== Thr-Glu ==

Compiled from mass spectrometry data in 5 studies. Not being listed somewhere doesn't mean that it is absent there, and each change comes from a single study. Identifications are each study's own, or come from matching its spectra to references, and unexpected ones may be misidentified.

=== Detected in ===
cultured cells (Eggerthella lenta) — 1 study
cultured cells (Fusobacterium nucleatum) — 1 study
liver (Homo sapiens) — 1 study
A549 cells (Homo sapiens) — 1 study
A549 cells (Homo sapiens with Rickettsia parkeri) — 1 study
cecal contents (Mus musculus) — 1 study
cecal contents (Mus musculus with Eggerthella lenta) — 1 study
large intestine contents (Mus musculus) — 1 study
large intestine contents (Mus musculus with Eggerthella lenta) — 1 study
small intestine contents (Mus musculus) — 1 study
small intestine contents (Mus musculus with Eggerthella lenta) — 1 study
blood serum (Mus musculus) — 1 study
feces (microbial community with Homo sapiens) — 1 study

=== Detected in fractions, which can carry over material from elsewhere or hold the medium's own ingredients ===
cultured cells, culture medium (Veillonella parvula) — 1 study